# Prolyl-tRNA synthetase associated domain-containing protein 1 (Prorsd1), Danio rerio

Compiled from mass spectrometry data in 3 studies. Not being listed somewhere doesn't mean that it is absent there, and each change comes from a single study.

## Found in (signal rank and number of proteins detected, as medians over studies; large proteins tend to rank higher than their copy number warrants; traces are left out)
  PAC2 cells — rank 2200 of 6400 (1 study)
  sperm — rank 2500 of 4700 (1 study)
  liver — rank 3100 of 5200 (1 study)